== Proteins of the wild-type male mouse ascending aorta (rows 1–301 of 2716) ==

Wild-type male mice were littermate controls in a study of fibrillin-1 mutant mouse models of Marfan syndrome and aortic aneurysm. Their ascending aorta was dissected from the root to the arch and homogenised whole for isobaric-tag proteomics. Fibrillin-1 forms elastic-fibre microfibrils and holds latent TGF-beta in the matrix, so matrix and smooth-muscle proteins are central to the study.

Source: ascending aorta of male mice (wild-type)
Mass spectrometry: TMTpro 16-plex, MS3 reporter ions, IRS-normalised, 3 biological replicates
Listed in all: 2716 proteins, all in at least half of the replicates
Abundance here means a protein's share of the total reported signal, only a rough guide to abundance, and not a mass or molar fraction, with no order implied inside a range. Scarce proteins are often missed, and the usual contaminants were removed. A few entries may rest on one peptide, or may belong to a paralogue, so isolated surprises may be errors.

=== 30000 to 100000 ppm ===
Gene	Protein
Col1a1	Collagen alpha-1(I) chain
Col1a2	Collagen alpha-2(I) chain
Col3a1	Collagen alpha-1(III) chain
Myh11	Myosin-11

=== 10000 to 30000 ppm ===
Symbol	Name
Acta2	Actin, aortic smooth muscle
Col6a3	Collagen, type VI, alpha 3
Fbn1	Fibrillin-1
Flna	Filamin-A
Hspg2	Basement membrane-specific heparan sulfate proteoglycan core protein
Tagln	Transgelin
Vcl	Vinculin
Vim	Vimentin

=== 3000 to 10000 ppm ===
Gene	Description
Actb	Actin, cytoplasmic 1
Actn1	Alpha-actinin-1
Ahnak	AHNAK nucleoprotein (desmoyokin)
Anxa6	Annexin A6
Atp5f1a	ATP synthase F(1) complex subunit alpha, mitochondrial
Bgn	Biglycan
Cnn1	Calponin-1
Col18a1	Collagen alpha-1(XVIII) chain
Col6a1	Collagen alpha-1(VI) chain
Col6a2	Collagen alpha-2(VI) chain
Col8a1	Collagen alpha-1(VIII) chain
Dcn	Decorin
Dstn	Destrin
Ehd2	EH domain-containing protein 2
Fbln5	Fibulin-5
Fga	Fibrinogen alpha chain
Fgb	Fibrinogen beta chain
Fn1	Fibronectin
H2bc26	Histone H2B type 3-B
H4c1	Histone H4
Hspa8	Heat shock cognate 71 kDa protein
Lmna	Prelamin-A/C
Mfap4	Microfibril-associated glycoprotein 4
Myh10	Myosin-10
Mylk	Myosin light chain kinase, smooth muscle
Ogn	Mimecan
Pfn1	Profilin-1
Postn	Periostin
Prelp	Prolargin
Tagln2	Transgelin-2
Tln1	Talin-1
Tpm1	Tropomyosin alpha-1 chain
Tpm2	Tropomyosin beta chain

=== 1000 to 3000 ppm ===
Gene	Protein name
2210010C04Rik	RIKEN cDNA 2210010C04 gene
Ace	Angiotensin-converting enzyme
Aco2	Aconitate hydratase, mitochondrial
Actn4	Alpha-actinin-4
Aldh2	Aldehyde dehydrogenase, mitochondrial
Aldoa	Fructose-bisphosphate aldolase A
Anxa1	Annexin A1
Anxa2	Annexin A2
Anxa5	Annexin A5
Aoc3	Amine oxidase [copper-containing] 3
Arpc2	Actin-related protein 2/3 complex subunit 2
Aspn	Asporin
Atp2a2	Sarcoplasmic/endoplasmic reticulum calcium ATPase 2
Atp5f1b	ATP synthase F(1) complex catalytic subunit beta, mitochondrial
Cald1	Caldesmon 1
Calr	Calreticulin
Cap1	Adenylyl cyclase-associated protein 1
Cav1	Caveolin-1
Cavin1	Caveolae-associated protein 1
Cbr2	Carbonyl reductase [NADPH] 2
Cltc	Clathrin heavy chain 1
Col14a1	Collagen alpha-1(XIV) chain
Col15a1	Collagen alpha-1(XV) chain
Col4a2	Collagen alpha-2(IV) chain
Col4a6	Collagen, type IV, alpha 6
Col5a2	Collagen alpha-2(V) chain
Col6a6	Collagen alpha-6(VI) chain
Coro1c	Coronin-1C
Csrp1	Cysteine and glycine-rich protein 1
Cyb5r3	NADH-cytochrome b5 reductase 3
Dmd	Dystrophin
Dync1h1	Cytoplasmic dynein 1 heavy chain 1
Eef1a1	Elongation factor 1-alpha 1
Eef2	Elongation factor 2
Eln	Elastin
Eno1	Alpha-enolase
Esyt1	Extended synaptotagmin-1
Fblim1	Filamin-binding LIM protein 1
Fermt2	Fermitin family homolog 2
Fgg	Fibrinogen gamma chain
Fhl1	Four and a half LIM domains protein 1
Flnc	Filamin-C
Fmo2	Dimethylaniline monooxygenase [N-oxide-forming] 2
Gapdh	Glyceraldehyde-3-phosphate dehydrogenase
Gsn	Gelsolin
Hadha	Trifunctional enzyme subunit alpha, mitochondrial
Hadhb	Trifunctional enzyme subunit beta, mitochondrial
Hba	Hemoglobin subunit alpha
Hsp90b1	Endoplasmin
Hspa1b	Heat shock 70 kDa protein 1B
Hspa5	Endoplasmic reticulum chaperone BiP
Hspd1	60 kDa heat shock protein, mitochondrial
Idh2	Isocitrate dehydrogenase [NADP], mitochondrial
Ilk	Scaffold protein ILK
Iqgap1	Ras GTPase-activating-like protein IQGAP1
Itga8	Integrin alpha-8
Itgb1	Integrin beta-1
Lama5	Laminin subunit alpha-5
Lamb2	Laminin subunit beta-2
Lamc1	Laminin subunit gamma-1
Lgals1	Galectin-1
Lmod1	Leiomodin-1
Loxl1	Lysyl oxidase homolog 1
Lpp	Lipoma-preferred partner homolog
Lrp1	Prolow-density lipoprotein receptor-related protein 1
Lrrc17	Leucine-rich repeat-containing protein 17
Ltbp4	Latent-transforming growth factor beta-binding protein 4
Lum	Lumican
Mdh2	Malate dehydrogenase, mitochondrial
Mfge8	Lactadherin
Msn	Moesin
Myh9	Myosin-9
Myl6	Myosin light polypeptide 6
Myl9	Myosin regulatory light polypeptide 9
Myo1c	Unconventional myosin-Ic
Myof	Myoferlin
Npnt	Nephronectin
Ogdh	2-oxoglutarate dehydrogenase complex component E1
Oxct1	Succinyl-CoA:3-ketoacid coenzyme A transferase 1, mitochondrial
P4hb	Protein disulfide-isomerase
Parva	Alpha-parvin
Pdia3	Protein disulfide-isomerase A3
Pgm5	Phosphoglucomutase-like protein 5
Pkm	Pyruvate kinase PKM
Plec	Plectin
Plin4	Perilipin-4
Ppia	Peptidyl-prolyl cis-trans isomerase A
Prdx1	Peroxiredoxin-1
Ptgis	Prostacyclin synthase
Rsu1	Ras suppressor protein 1
Serpinh1	Serpin H1
Slc25a4	ADP/ATP translocase 1
Slmap	Sarcolemmal membrane-associated protein
Smtn	Smoothelin
Sptan1	Spectrin alpha chain, non-erythrocytic 1
Sptbn1	Spectrin beta chain, non-erythrocytic 1
Tgfbi	Transforming growth factor-beta-induced protein ig-h3
Tgm2	Protein-glutamine gamma-glutamyltransferase 2
Tkt	Transketolase
Tns1	Tensin-1
Tnxb	Tenascin XB
Utrn	Utrophin
Vcp	Transitional endoplasmic reticulum ATPase
Wdr1	WD repeat-containing protein 1
Zyx	Zyxin

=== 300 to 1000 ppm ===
Gene	Description
Acaa2	3-ketoacyl-CoA thiolase, mitochondrial
Acadl	Long-chain specific acyl-CoA dehydrogenase, mitochondrial
Acadvl	Very long-chain specific acyl-CoA dehydrogenase, mitochondrial
Acat1	Acetyl-CoA acetyltransferase, mitochondrial
Acsl1	Long-chain-fatty-acid--CoA ligase 1
Actr2	Actin-related protein 2
Actr3	Actin-related protein 3
Aebp1	Adipocyte enhancer-binding protein 1
Aldh6a1	Methylmalonate-semialdehyde/malonate-semialdehyde dehydrogenase [acylating], mitochondrial
Anpep	Aminopeptidase N
Anxa11	Annexin A11
Arhgdia	Rho GDP-dissociation inhibitor 1
Asph	Aspartyl/asparaginyl beta-hydroxylase
Atl3	Atlastin-3
Atp1a1	Sodium/potassium-transporting ATPase subunit alpha-1
Atp5f1c	ATP synthase F(1) complex subunit gamma, mitochondrial
Atp5pb	ATP synthase peripheral stalk subunit b, mitochondrial
Atp5po	ATP synthase peripheral stalk subunit OSCP, mitochondrial
Bcam	Basal cell adhesion molecule
Bcap31	B-cell receptor-associated protein 31
C3	Complement C3
Cacna2d1	Voltage-dependent calcium channel subunit alpha-2/delta-1
Cand1	Cullin-associated NEDD8-dissociated protein 1
Capn2	Calpain-2 catalytic subunit
Cct2	T-complex protein 1 subunit beta
Cct7	T-complex protein 1 subunit eta
Cct8	T-complex protein 1 subunit theta
Cdc42	Cell division control protein 42 homolog
Cfl1	Cofilin-1
Ckap4	Cytoskeleton-associated protein 4
Ckb	Creatine kinase B-type
Cnn2	Calponin-2
Cnn3	Calponin-3
Copa	Coatomer subunit alpha
Cs	Citrate synthase, mitochondrial
Cspg4	Chondroitin sulfate proteoglycan 4
Csrp2	Cysteine and glycine-rich protein 2
Dag1	Dystroglycan 1
Des	Desmin
Dlat	Dihydrolipoyllysine-residue acetyltransferase component of pyruvate dehydrogenase complex, mitochondrial
Dld	Dihydrolipoyl dehydrogenase, mitochondrial
Dpt	Dermatopontin
Dpysl2	Dihydropyrimidinase-related protein 2
Dpysl3	Dihydropyrimidinase-related protein 3
Dsp	Desmoplakin
Eef1g	Elongation factor 1-gamma
Efemp1	EGF-containing fibulin-like extracellular matrix protein 1
Ehd4	EH domain-containing protein 4
Emilin1	EMILIN-1
Entpd1	Ectonucleoside triphosphate diphosphohydrolase 1
Ephx1	Epoxide hydrolase 1
Eprs1	Bifunctional glutamate/proline--tRNA ligase
Etfa	Electron transfer flavoprotein subunit alpha, mitochondrial
Etfb	Electron transfer flavoprotein subunit beta
Fh	Fumarate hydratase, mitochondrial
Gdi2	Rab GDP dissociation inhibitor beta
Glud1	Glutamate dehydrogenase 1, mitochondrial
Got2	Aspartate aminotransferase, mitochondrial
Gpi	Glucose-6-phosphate isomerase
Gstm1	Glutathione S-transferase Mu 1
H1-0	Histone H1.0
Hmgb1	High mobility group protein B1
Hnrnpa2b1	Heterogeneous nuclear ribonucleoproteins A2/B1
Hnrnpk	Heterogeneous nuclear ribonucleoprotein K
Hnrnpu	Heterogeneous nuclear ribonucleoprotein U
Hp1bp3	Heterochromatin protein 1-binding protein 3
Hsp90aa1	Heat shock protein HSP 90-alpha
Hsp90ab1	Heat shock protein HSP 90-beta
Hspa2	Heat shock-related 70 kDa protein 2
Hspa4	Heat shock 70 kDa protein 4
Hspa9	Stress-70 protein, mitochondrial
Hspb1	Heat shock protein beta-1
Idh3a	Isocitrate dehydrogenase [NAD] subunit alpha, mitochondrial
Immt	MICOS complex subunit Mic60
Itgav	Integrin alpha-V
Kank2	KN motif and ankyrin repeat domain-containing protein 2
Lama4	Laminin subunit alpha-4
Ldha	L-lactate dehydrogenase A chain
Ldhb	L-lactate dehydrogenase B chain
Lmcd1	LIM and cysteine-rich domains protein 1
Lmnb1	Lamin-B1
Ltbp1	Latent-transforming growth factor beta-binding protein 1
Map1b	Microtubule-associated protein 1B
Mcam	Cell surface glycoprotein MUC18
Mdh1	Malate dehydrogenase, cytoplasmic
Myo1d	Unconventional myosin-Id
Ncam1	Neural cell adhesion molecule 1
Ncl	Nucleolin
Ndufs1	NADH-ubiquinone oxidoreductase 75 kDa subunit, mitochondrial
Nedd4	E3 ubiquitin-protein ligase NEDD4
Niban1	Protein Niban 1
Nid1	Nidogen-1
Nme2	Nucleoside diphosphate kinase B
Oat	Ornithine aminotransferase, mitochondrial
Pdcd6ip	Programmed cell death 6-interacting protein
Pdia4	Protein disulfide-isomerase A4
Pdlim1	PDZ and LIM domain protein 1
Pdlim3	PDZ and LIM domain protein 3
Pdlim7	PDZ and LIM domain protein 7
Pfkp	ATP-dependent 6-phosphofructokinase, platelet type
Pgam1	Phosphoglycerate mutase 1
Pgk1	Phosphoglycerate kinase 1
Plcb4	1-phosphatidylinositol 4,5-bisphosphate phosphodiesterase
Pls3	Plastin-3
Ppib	Peptidyl-prolyl cis-trans isomerase B
Ppp1r12a	Protein phosphatase 1 regulatory subunit 12A
Pygb	Glycogen phosphorylase, brain form
Pygm	Glycogen phosphorylase, muscle form
Rab10	Ras-related protein Rab-10
Rpl10a	Large ribosomal subunit protein uL1
Rpl4	Large ribosomal subunit protein uL4
Rpl7	Large ribosomal subunit protein uL30
Rpl7a	Large ribosomal subunit protein eL8
Rplp0	Large ribosomal subunit protein uL10
Rpn1	Dolichyl-diphosphooligosaccharide--protein glycosyltransferase subunit 1
Rps10	Small ribosomal subunit protein eS10
Rps27a	Ubiquitin-ribosomal protein eS31 fusion protein
Rps3	Small ribosomal subunit protein uS3
Rps3a	Small ribosomal subunit protein eS1
Rras	Ras-related protein R-Ras
Rrbp1	Ribosome-binding protein 1
Rtn4	Reticulon-4
Serpinb6	Serpin B6
Sgcd	Delta-sarcoglycan
Slc25a3	Solute carrier family 25 member 3
Slc25a5	ADP/ATP translocase 2
Slc4a1	Band 3 anion transport protein
Sntb1	Beta-1-syntrophin
Sntb2	Beta-2-syntrophin
Sod1	Superoxide dismutase [Cu-Zn]
Sod3	Extracellular superoxide dismutase [Cu-Zn]
Sorbs2	Sorbin and SH3 domain-containing protein 2
Spta1	Spectrin alpha chain, erythrocytic 1
Sptb	Spectrin beta chain, erythrocytic
Sucla2	Succinate--CoA ligase [ADP-forming] subunit beta, mitochondrial
Suclg1	Succinate--CoA ligase [ADP/GDP-forming] subunit alpha, mitochondrial
Sun2	SUN domain-containing protein 2
Synpo2	Synaptopodin-2
Tcp1	T-complex protein 1 subunit alpha
Tf	Serotransferrin
Tgfb1i1	Transforming growth factor beta-1-induced transcript 1 protein
Tpi1	Triosephosphate isomerase
Tuba4a	Tubulin alpha-4A chain
Uba1	Ubiquitin-like modifier-activating enzyme 1
Uqcrc1	Cytochrome b-c1 complex subunit 1, mitochondrial
Uqcrc2	Cytochrome b-c1 complex subunit 2, mitochondrial
Vcan	Versican core protein
Vdac1	Non-selective voltage-gated ion channel VDAC1
Vdac2	Non-selective voltage-gated ion channel VDAC2
Vdac3	Non-selective voltage-gated ion channel VDAC3
Ywhaz	14-3-3 protein zeta/delta

Collagen I leads the list, followed by smooth-muscle myosin and other contractile proteins (Tagln, Acta2, Cnn1, Mylk). Elastic-fibre components such as fibrillin-1, fibulin-5 and MFAP4 are also prominent. Fibrinogen chains are among the more abundant rows, so blood in the tissue contributes to the profile.